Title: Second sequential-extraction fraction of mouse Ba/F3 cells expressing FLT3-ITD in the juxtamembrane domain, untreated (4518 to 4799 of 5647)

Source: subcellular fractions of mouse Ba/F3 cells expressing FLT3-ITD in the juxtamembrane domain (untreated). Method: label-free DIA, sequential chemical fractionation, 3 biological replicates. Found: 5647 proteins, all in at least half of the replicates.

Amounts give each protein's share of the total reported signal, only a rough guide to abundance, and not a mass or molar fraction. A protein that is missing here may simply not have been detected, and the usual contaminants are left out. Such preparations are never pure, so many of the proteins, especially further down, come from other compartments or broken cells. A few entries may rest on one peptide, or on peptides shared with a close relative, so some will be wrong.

gene,name,amount (ppm),seen in,annotated in
Rest,RE1-silencing transcription factor,8.7,3/3,nucleus and cytoplasm
Trim26,Tripartite motif-containing protein 26,8.7,3/3,cytoplasm and nucleus
Cutc,Copper homeostasis protein cutC homolog,8.7,3/3,cytoplasm and nucleus
Clnk,Cytokine-dependent hematopoietic cell linker,8.7,3/3,cytoplasm
Ptpn1,Tyrosine-protein phosphatase non-receptor type 1,8.6,3/3,endoplasmic reticulum
Xpo6,Exportin-6,8.6,3/3,nucleus and cytoplasm
Ttyh3,Protein tweety homolog 3,8.6,3/3,cell membrane
Rex1bd,Required for excision 1-B domain-containing protein,8.6,3/3,
Snrpb,Small nuclear ribonucleoprotein-associated protein B,8.6,3/3,cytoplasm and cytosol
Camsap1,Calmodulin-regulated spectrin-associated protein 1,8.6,3/3,cytoplasm and cytoskeleton
Blzf1,Golgin-45,8.6,2/3,Golgi
Mrpl1,Large ribosomal subunit protein uL1m,8.6,3/3,mitochondrion
Myc,Myc proto-oncogene protein,8.6,3/3,nucleus and nucleoplasm
Wdr24,GATOR2 complex protein WDR24,8.6,3/3,lysosome
Nr2f6,Nuclear receptor subfamily 2 group F member 6,8.6,3/3,nucleus
Mier2,Mesoderm induction early response protein 2,8.6,3/3,nucleus
Ankrd27,Ankyrin repeat domain-containing protein 27,8.6,3/3,early endosome and late endosome
Bpnt1,"3'(2'),5'-bisphosphate nucleotidase 1",8.6,3/3,
Eapp,E2F-associated phosphoprotein,8.6,2/3,cytoplasm and nucleus
Fnta,Protein farnesyltransferase/geranylgeranyltransferase type-1 subunit alpha,8.5,3/3,
Slc4a7,Sodium bicarbonate cotransporter 3,8.5,3/3,basolateral cell membrane and apical cell membrane
Map2k7,Dual specificity mitogen-activated protein kinase kinase 7,8.5,3/3,nucleus and cytoplasm
Tatdn3,Putative deoxyribonuclease TATDN3,8.5,3/3,nucleus
Phip,PH-interacting protein,8.5,3/3,nucleus
Sfmbt2,Scm-like with four MBT domains protein 2,8.5,3/3,nucleus
Cdk5rap3,CDK5 regulatory subunit-associated protein 3,8.5,3/3,endoplasmic reticulum and cytoplasm
Tmx2,Thioredoxin-related transmembrane protein 2,8.5,3/3,endoplasmic reticulum and mitochondrion
Cep170b,Centrosomal protein of 170 kDa protein B,8.5,3/3,cytoplasm and cytoskeleton
Bcorl1,BCL-6 corepressor-like protein 1,8.5,3/3,nucleus
Atpaf2,ATP synthase mitochondrial F1 complex assembly factor 2,8.5,3/3,mitochondrion
Atg101,Autophagy-related protein 101,8.5,3/3,cytoplasm and preautophagosomal structure
Prkci,Protein kinase C iota type,8.5,3/3,cytoplasm and membrane
Pikfyve,1-phosphatidylinositol 3-phosphate 5-kinase,8.5,3/3,endosome membrane and early endosome membrane
Tbc1d22b,,8.5,3/3,
Cep250,Centrosome-associated protein CEP250,8.4,2/3,cytoplasm and perinuclear region
Ptpmt1,Phosphatidylglycerophosphatase and protein-tyrosine phosphatase 1,8.4,3/3,mitochondrion
Ubr2,E3 ubiquitin-protein ligase UBR2,8.4,3/3,nucleus and chromosome
Osbpl11,Oxysterol-binding protein-related protein 11,8.4,3/3,late endosome membrane and Golgi
Coq9,"Ubiquinone biosynthesis protein COQ9, mitochondrial",8.4,3/3,mitochondrion
Akt2,RAC-beta serine/threonine-protein kinase,8.4,3/3,cytoplasm and nucleus
Tti2,TELO2-interacting protein 2,8.4,3/3,
Agfg2,Arf-GAP domain and FG repeat-containing protein 2,8.4,3/3,
Ptprj,Receptor-type tyrosine-protein phosphatase eta,8.4,3/3,cell membrane and cell projection
Alg5,Dolichyl-phosphate beta-glucosyltransferase,8.4,2/3,endoplasmic reticulum
Dym,Dymeclin,8.4,3/3,cytoplasm and Golgi
Mrpl13,Large ribosomal subunit protein uL13m,8.4,2/3,mitochondrion
Prkab2,5'-AMP-activated protein kinase subunit beta-2,8.4,3/3,
Gss,Glutathione synthetase,8.4,3/3,
St8sia4,"CMP-N-acetylneuraminate-poly-alpha-2,8-sialyltransferase",8.4,3/3,Golgi and secreted
Atp4a,Potassium-transporting ATPase alpha chain 1,8.3,3/3,apical cell membrane
Tsen34,tRNA-splicing endonuclease subunit Sen34,8.3,3/3,nucleus and nucleolus
Repin1,DNA-binding protein REPIN1,8.3,3/3,nucleus and cytoplasm
Tada2a,Transcriptional adapter 2-alpha,8.3,3/3,nucleus and chromosome
Brca2,Breast cancer type 2 susceptibility protein homolog,8.3,3/3,nucleus and cytoplasm
Nup107,Nuclear pore complex protein Nup107,8.3,3/3,nucleus and nuclear pore complex
Fgfr1op,,8.3,3/3,
Cdk14,Cyclin-dependent kinase 14,8.3,3/3,cell membrane and cytoplasm
Skp2,S-phase kinase-associated protein 2,8.3,3/3,cytoplasm and nucleus
Ago1,Protein argonaute-1,8.3,2/3,cytoplasm and p-body
Narf,Nuclear prelamin A recognition factor,8.3,3/3,nucleus
Stk38l,Serine/threonine-protein kinase 38-like,8.3,3/3,cytoplasm and cytoskeleton
Atp6ap1,V-type proton ATPase subunit S1,8.3,3/3,endoplasmic reticulum and cytoplasmic vesicle
Sgo1,Shugoshin 1,8.3,3/3,nucleus and chromosome
Tldc1,,8.3,3/3,
Mrpl44,Large ribosomal subunit protein mL44,8.3,2/3,mitochondrion
Pgm3,Phosphoacetylglucosamine mutase,8.3,3/3,
Rgl1,Ral guanine nucleotide dissociation stimulator-like 1,8.2,2/3,
Ttc19,"Tetratricopeptide repeat protein 19, mitochondrial",8.2,2/3,mitochondrion
Zfp407,,8.2,3/3,
Smg7,Nonsense-mediated mRNA decay factor SMG7,8.2,3/3,cytoplasm and nucleus
Vps13d,,8.2,3/3,
Pced1b,PC-esterase domain-containing protein 1B,8.2,3/3,
S100pbp,S100P-binding protein,8.2,2/3,nucleus
Ercc6,DNA excision repair protein ERCC-6,8.2,3/3,nucleus and chromosome
Nt5dc1,5'-nucleotidase domain-containing protein 1,8.2,3/3,
Opa1,"Dynamin-like GTPase OPA1, mitochondrial",8.2,3/3,mitochondrion
Appl1,DCC-interacting protein 13-alpha,8.2,3/3,early endosome membrane and nucleus
Pan2,PAN2-PAN3 deadenylation complex catalytic subunit Pan2,8.1,3/3,cytoplasm and p-body
Mrgprb2,Mas-related G-protein coupled receptor member B2,8.1,3/3,cell membrane
Trim35,E3 ubiquitin-protein ligase TRIM35,8.1,3/3,cytoplasm and nucleus
Atp6v0c,V-type proton ATPase 16 kDa proteolipid subunit c,8.1,3/3,cytoplasmic vesicle and clathrin-coated vesicle membrane
Pten,"Phosphatidylinositol 3,4,5-trisphosphate 3-phosphatase and dual-specificity protein phosphatase PTEN",8.1,2/3,cytoplasm and nucleus
Tmem131,Transmembrane protein 131,8.1,3/3,membrane
Rabggta,Geranylgeranyl transferase type-2 subunit alpha,8.1,2/3,
Sac3d1,SAC3 domain-containing protein 1,8.1,3/3,cytoplasm and cytoskeleton
Zbtb34,,8.1,3/3,
Trmt1l,tRNA (guanine(27)-N(2))-dimethyltransferase,8.1,3/3,nucleus and nucleolus
Ireb2,Iron-responsive element-binding protein 2,8.1,3/3,cytoplasm
Tinf2,TERF1-interacting nuclear factor 2,8.1,3/3,nucleus and chromosome
Ddx51,ATP-dependent RNA helicase DDX51,8.1,3/3,nucleus and nucleolus
Dhx30,ATP-dependent RNA helicase DHX30,8.1,3/3,cytoplasm and mitochondrion
Brpf1,Peregrin,8.1,3/3,nucleus and chromosome
Zbtb1,Zinc finger and BTB domain-containing protein 1,8.1,3/3,nucleus and nucleoplasm
Prepl,Prolyl endopeptidase-like,8,3/3,cytoplasm and cytosol
Hyi,Putative hydroxypyruvate isomerase,8,3/3,
Lars2,"Probable leucine--tRNA ligase, mitochondrial",8,3/3,mitochondrion
Rufy3,Protein RUFY3,8,3/3,cytoplasm and endomembrane system
Thada,tRNA (32-2'-O)-methyltransferase regulator THADA,8,2/3,
Atp2b1,Plasma membrane calcium-transporting ATPase 1,8,3/3,cell membrane and basolateral cell membrane
F2r,Proteinase-activated receptor 1,8,3/3,cell membrane
Rars2,"Probable arginine--tRNA ligase, mitochondrial",8,3/3,mitochondrion
Znfx1,NFX1-type zinc finger-containing protein 1,8,3/3,mitochondrion and cytoplasm
Magi3,"Membrane-associated guanylate kinase, WW and PDZ domain-containing protein 3",8,3/3,cell membrane and cell junction
Numbl,Numb-like protein,8,3/3,cytoplasm
Usp42,Ubiquitin carboxyl-terminal hydrolase 42,8,3/3,
Qtrt1,Queuine tRNA-ribosyltransferase catalytic subunit 1,7.9,3/3,cytoplasm and mitochondrion
Hus1,Checkpoint protein HUS1,7.9,3/3,nucleus and cytoplasm
Ptgr1,Prostaglandin reductase 1,7.9,3/3,cytoplasm
Cep85,Centrosomal protein of 85 kDa,7.9,3/3,cytoplasm and cytoskeleton
Rbm4b,RNA-binding protein 4B,7.9,3/3,nucleus and nucleolus
Atp9b,Probable phospholipid-transporting ATPase IIB,7.9,3/3,Golgi
Gale,UDP-glucose 4-epimerase,7.9,3/3,
Scyl3,Protein-associating with the carboxyl-terminal domain of ezrin,7.9,3/3,cytoplasm and Golgi
Ak1,Adenylate kinase isoenzyme 1,7.9,3/3,cytoplasm
Qrsl1,"Glutamyl-tRNA(Gln) amidotransferase subunit A, mitochondrial",7.9,2/3,mitochondrion
Acss2,"Acetyl-coenzyme A synthetase, cytoplasmic",7.9,3/3,cytoplasm and cytosol
Zfp871,,7.9,3/3,
Mrpl54,Large ribosomal subunit protein mL54,7.9,3/3,mitochondrion
Asb6,Ankyrin repeat and SOCS box protein 6,7.9,3/3,cytoplasm
Id1,DNA-binding protein inhibitor ID-1,7.9,3/3,cytoplasm and nucleus
Derl1,Derlin-1,7.8,3/3,endoplasmic reticulum
Mllt10,Protein AF-10,7.8,3/3,nucleus
Bsdc1,BSD domain-containing protein 1,7.8,3/3,
Agpat1,1-acyl-sn-glycerol-3-phosphate acyltransferase alpha,7.8,2/3,endoplasmic reticulum
Pgm2l1,"Glucose 1,6-bisphosphate synthase",7.8,3/3,cytoplasm and cytosol
Rabep2,Rab GTPase-binding effector protein 2,7.8,3/3,cytoplasm and early endosome
C4b,Complement C4-B,7.8,3/3,secreted and cell surface
Trim32,E3 ubiquitin-protein ligase TRIM32,7.7,3/3,cytoplasm
Tbc1d14,TBC1 domain family member 14,7.7,3/3,Golgi
Pphln1,Periphilin-1,7.7,3/3,nucleus and cytoplasm
Sec16a,Protein transport protein Sec16A,7.7,3/3,endoplasmic reticulum and Golgi
Fn1,Fibronectin,7.7,2/3,secreted and extracellular space
Dnajc5,DnaJ homolog subfamily C member 5,7.7,3/3,cytoplasm and cytosol
Dpy19l4,Probable C-mannosyltransferase DPY19L4,7.7,2/3,membrane
Clk2,Dual specificity protein kinase CLK2,7.7,3/3,nucleus
Mib1,E3 ubiquitin-protein ligase MIB1,7.7,2/3,cytoplasm and cytoskeleton
Ralbp1,RalA-binding protein 1,7.7,3/3,cell membrane and cytoplasm
Tor1b,Torsin-1B,7.7,3/3,endoplasmic reticulum and nucleus
Slirp,"SRA stem-loop-interacting RNA-binding protein, mitochondrial",7.7,2/3,mitochondrion and nucleus
Ptcd2,"Pentatricopeptide repeat-containing protein 2, mitochondrial",7.6,3/3,mitochondrion
Ktn1,Kinectin,7.6,3/3,endoplasmic reticulum
Aldh4a1,"Delta-1-pyrroline-5-carboxylate dehydrogenase, mitochondrial",7.6,3/3,mitochondrion
Tnfrsf26,Tumor necrosis factor receptor superfamily member 26,7.6,3/3,membrane
Mpi,Mannose-6-phosphate isomerase,7.6,3/3,cytoplasm
Ppef2,Serine/threonine-protein phosphatase with EF-hands 2,7.6,3/3,
Herc1,,7.6,2/3,
Mrps24,Small ribosomal subunit protein uS3m,7.6,2/3,mitochondrion
Rgcc,Regulator of cell cycle RGCC,7.6,3/3,cytoplasm and nucleus
Cd84,SLAM family member 5,7.6,3/3,cell membrane
Tsen15,tRNA-splicing endonuclease subunit Sen15,7.6,3/3,nucleus and nucleolus
Satb2,DNA-binding protein SATB2,7.6,2/3,nucleus
Cenpo,Centromere protein O,7.6,2/3,nucleus and chromosome
Mrpl43,Large ribosomal subunit protein mL43,7.6,3/3,mitochondrion
Galnt6,Polypeptide N-acetylgalactosaminyltransferase 6,7.6,3/3,Golgi
Gvin1,Interferon-induced very large GTPase 1,7.6,3/3,cytoplasm and cytosol
Nlrp5,"NACHT, LRR and PYD domains-containing protein 5",7.6,2/3,cytoplasm and cytoplasmic vesicle
Apex2,DNA-(apurinic or apyrimidinic site) endonuclease 2,7.6,3/3,nucleus and cytoplasm
Myo18a,Unconventional myosin-XVIIIa,7.6,3/3,Golgi and cytoplasm
Shkbp1,SH3KBP1-binding protein 1,7.6,3/3,lysosome
Asnsd1,Asparagine synthetase domain-containing protein 1,7.6,3/3,
Malt1,Mucosa-associated lymphoid tissue lymphoma translocation protein 1 homolog,7.6,2/3,cytoplasm and perinuclear region
Polr3g,DNA-directed RNA polymerase III subunit RPC7,7.6,3/3,nucleus and cytoplasm
Optn,Optineurin,7.6,3/3,cytoplasm and perinuclear region
Ssna1,Microtubule nucleation factor SSNA1,7.5,3/3,nucleus and cytoplasm
Zbtb3,Zinc finger and BTB domain-containing protein 3,7.5,3/3,nucleus
Zfp84,,7.5,3/3,
Atg5,Autophagy protein 5,7.5,3/3,cytoplasm and preautophagosomal structure membrane
Mettl6,tRNA N(3)-cytidine methyltransferase METTL6,7.5,3/3,cytoplasm and nucleus
Rps6kb1,Ribosomal protein S6 kinase beta-1,7.5,3/3,cytoplasm and synapse
Sars2,"Serine--tRNA ligase, mitochondrial",7.5,3/3,mitochondrion
Gne,Bifunctional UDP-N-acetylglucosamine 2-epimerase/N-acetylmannosamine kinase,7.5,3/3,cytoplasm and cytosol
Gpn3,GPN-loop GTPase 3,7.5,2/3,
Zfyve26,Zinc finger FYVE domain-containing protein 26,7.5,3/3,cytoplasm and cytoskeleton
Emc4,ER membrane protein complex subunit 4,7.5,2/3,endoplasmic reticulum
Ube2o,(E3-independent) E2 ubiquitin-conjugating enzyme UBE2O,7.5,3/3,cytoplasm and nucleus
Sacs,Sacsin,7.5,3/3,cytoplasm
Ndfip2,NEDD4 family-interacting protein 2,7.5,2/3,endosome membrane and Golgi
Akap10,"A-kinase anchor protein 10, mitochondrial",7.5,3/3,mitochondrion and membrane
Stim1,Stromal interaction molecule 1,7.5,2/3,cell membrane and endoplasmic reticulum
Stn1,CST complex subunit STN1,7.5,3/3,nucleus and chromosome
Ncdn,Neurochondrin,7.5,3/3,cytoplasm and cytosol
Mrpl3,Large ribosomal subunit protein uL3m,7.5,3/3,mitochondrion
Taf1b,TATA box-binding protein-associated factor RNA polymerase I subunit B,7.4,3/3,nucleus and nucleolus
Rab31,Ras-related protein Rab-31,7.4,3/3,early endosome and Golgi
Zbed4,Zinc finger BED domain-containing protein 4,7.4,3/3,cytoplasm and nucleus
Atp6v0a2,V-type proton ATPase 116 kDa subunit a 2,7.4,3/3,cell membrane and endosome membrane
Neil3,Endonuclease 8-like 3,7.4,3/3,nucleus and chromosome
Helz,Probable helicase with zinc finger domain,7.4,3/3,nucleus
Ppfibp1,Liprin-beta-1,7.4,3/3,cytoplasm and cell cortex
Kat2b,Histone acetyltransferase KAT2B,7.4,3/3,nucleus and cytoplasm
Tatdn2,,7.4,3/3,
Sod1,Superoxide dismutase [Cu-Zn],7.4,3/3,cytoplasm and nucleus
Brf1,Transcription factor IIIB 90 kDa subunit,7.4,3/3,nucleus
Lman2l,VIP36-like protein,7.4,3/3,endoplasmic reticulum and Golgi
Crocc,Rootletin,7.4,3/3,cytoplasm and cytoskeleton
Mecp2,Methyl-CpG-binding protein 2,7.4,2/3,nucleus
Sema4b,Semaphorin-4B,7.4,3/3,membrane
Mettl5,rRNA N(6)-adenosine-methyltransferase METTL5,7.4,3/3,nucleus and presynapse
Ubl3,Ubiquitin-like protein 3,7.4,2/3,cell membrane
Nrde2,Nuclear exosome regulator NRDE2,7.4,3/3,nucleus and nucleolus
Ttc27,Tetratricopeptide repeat protein 27,7.4,2/3,
Srpra,Signal recognition particle receptor subunit alpha,7.3,3/3,endoplasmic reticulum
Herc4,Probable E3 ubiquitin-protein ligase HERC4,7.3,3/3,cytoplasm and cytosol
Lmo2,Rhombotin-2,7.3,3/3,nucleus
Slf2,SMC5-SMC6 complex localization factor protein 2,7.3,3/3,nucleus and pml body
Pdss1,All trans-polyprenyl-diphosphate synthase PDSS1,7.3,3/3,mitochondrion
Zfand2b,AN1-type zinc finger protein 2B,7.3,3/3,endoplasmic reticulum
Cfap298,Cilia- and flagella-associated protein 298,7.3,3/3,cytoplasm and cytoskeleton
Nedd4l,E3 ubiquitin-protein ligase NEDD4-like,7.3,3/3,cytoplasm and Golgi
Pik3r2,Phosphatidylinositol 3-kinase regulatory subunit beta,7.3,3/3,
Tbl2,Transducin beta-like protein 2,7.3,3/3,
Herc2,E3 ubiquitin-protein ligase HERC2,7.2,3/3,cytoplasm and cytoskeleton
Ciao1,Probable cytosolic iron-sulfur protein assembly protein CIAO1,7.2,3/3,cytoplasm
Acsl3,Fatty acid CoA ligase Acsl3,7.2,3/3,mitochondrion and peroxisome
Nup37,Nucleoporin Nup37,7.2,3/3,chromosome and centromere
Rbl2,Retinoblastoma-like protein 2,7.2,3/3,nucleus
Inpp5b,"Type II inositol 1,4,5-trisphosphate 5-phosphatase",7.2,3/3,cytoplasm and cytosol
Cbx8,Chromobox protein homolog 8,7.2,3/3,nucleus and chromosome
Clpb,Mitochondrial disaggregase,7.2,2/3,mitochondrion
Mrpl28,Large ribosomal subunit protein bL28m,7.2,2/3,mitochondrion
Gpt2,Alanine aminotransferase 2,7.2,3/3,
Gadd45gip1,Large ribosomal subunit protein mL64,7.2,2/3,mitochondrion and nucleus
Mrpl48,Large ribosomal subunit protein mL48,7.2,3/3,mitochondrion
Bad,Bcl2-associated agonist of cell death,7.2,2/3,mitochondrion and cytoplasm
Ikbkg,NF-kappa-B essential modulator,7.2,3/3,cytoplasm and nucleus
Tbc1d1,TBC1 domain family member 1,7.2,3/3,nucleus
Cenpu,Centromere protein U,7.2,3/3,cytoplasm and nucleus
Meis2,Homeobox protein Meis2,7.2,3/3,nucleus and cytoplasm
Gdap2,Ganglioside-induced differentiation-associated protein 2,7.1,3/3,
Ccdc91,Coiled-coil domain-containing protein 91,7.1,2/3,membrane and Golgi
Eppk1,Epiplakin,7.1,2/3,cytoplasm and cytoskeleton
Nit1,Deaminated glutathione amidase,7.1,3/3,mitochondrion and cytoplasm
Osbpl2,Oxysterol-binding protein-related protein 2,7.1,3/3,cytoplasm and cytosol
Mkrn1,E3 ubiquitin-protein ligase makorin-1,7.1,3/3,
Zfp839,,7.1,3/3,
Mettl2,tRNA N(3)-cytidine methyltransferase METTL2,7.1,3/3,cytoplasm
Nek9,Serine/threonine-protein kinase Nek9,7.1,3/3,cytoplasm and nucleus
Gga2,ADP-ribosylation factor-binding protein GGA2,7.1,3/3,Golgi and endosome membrane
Zscan26,Zinc finger and SCAN domain-containing protein 26,7.1,3/3,nucleus
Mutyh,Adenine DNA glycosylase,7.1,2/3,nucleus and mitochondrion
Glmn,Glomulin,7.1,3/3,
H2-D1,,7.1,3/3,
Insrr,Insulin receptor-related protein,7.1,2/3,membrane
Znf451,E3 SUMO-protein ligase ZNF451,7.1,3/3,nucleus and pml body
Stap1,Signal-transducing adaptor protein 1,7.1,3/3,nucleus and cytoplasm
Aftph,Aftiphilin,7.1,3/3,cytoplasm and perinuclear region
Ccdc88a,Girdin,7.1,3/3,cell membrane and cytoplasm
Tm9sf1,Transmembrane 9 superfamily member 1,7.1,3/3,lysosome and cytoplasmic vesicle
D2hgdh,"D-2-hydroxyglutarate dehydrogenase, mitochondrial",7.1,3/3,mitochondrion
Bcas3,BCAS3 microtubule associated cell migration factor,7.1,3/3,nucleus and cytoplasm
Donson,Protein downstream neighbor of Son,7,3/3,nucleus
Chfr,E3 ubiquitin-protein ligase CHFR,7,3/3,nucleus and pml body
Vamp2,Vesicle-associated membrane protein 2,7,2/3,cytoplasmic vesicle and secretory vesicle
Il1rap,Interleukin-1 receptor accessory protein,7,3/3,cell membrane and secreted
Znhit6,Box C/D snoRNA protein 1,7,3/3,
Dmac2l,"ATP synthase subunit s, mitochondrial",7,3/3,mitochondrion
Tbc1d2b,TBC1 domain family member 2B,7,3/3,early endosome
Psmg4,Proteasome assembly chaperone 4,7,3/3,
Cramp1,Protein cramped-like,7,3/3,nucleus
Emc8,ER membrane protein complex subunit 8,7,3/3,endoplasmic reticulum
Nat2,Arylamine N-acetyltransferase 2,7,3/3,cytoplasm
Ube2h,Ubiquitin-conjugating enzyme E2 H,6.9,3/3,
Uhrf1bp1,,6.9,3/3,
Tbc1d13,TBC1 domain family member 13,6.9,2/3,membrane and cytoplasm
Rpgr,X-linked retinitis pigmentosa GTPase regulator,6.9,3/3,Golgi and cytoplasm
Gba2,Non-lysosomal glucosylceramidase,6.9,3/3,endoplasmic reticulum and Golgi
Psmd10,26S proteasome non-ATPase regulatory subunit 10,6.9,3/3,cytoplasm and nucleus
Cdc6,Cell division control protein 6 homolog,6.9,3/3,nucleus and cytoplasm
Phc1,Polyhomeotic-like protein 1,6.9,3/3,nucleus
Zer1,Protein zer-1 homolog,6.9,3/3,
Rps6ka5,Ribosomal protein S6 kinase alpha-5,6.9,3/3,nucleus
Mcm9,DNA helicase MCM9,6.9,3/3,nucleus and chromosome
Itfg1,T-cell immunomodulatory protein,6.9,3/3,secreted and membrane
Mrps10,Small ribosomal subunit protein uS10m,6.9,3/3,mitochondrion
5031439G07Rik,,6.8,2/3,
Tfe3,Transcription factor E3,6.8,3/3,cytoplasm and cytosol
Crtc3,CREB-regulated transcription coactivator 3,6.8,3/3,nucleus and cytoplasm
Gkn1,Gastrokine-1,6.8,2/3,secreted and cytoplasmic granule
Hspbap1,HSPB1-associated protein 1,6.8,3/3,cytoplasm
Clcn5,H(+)/Cl(-) exchange transporter 5,6.8,3/3,Golgi and endosome membrane
Dhx32,Putative pre-mRNA-splicing factor ATP-dependent RNA helicase DHX32,6.8,3/3,nucleus and mitochondrion
Tspan8,Tetraspanin-8,6.8,3/3,cell membrane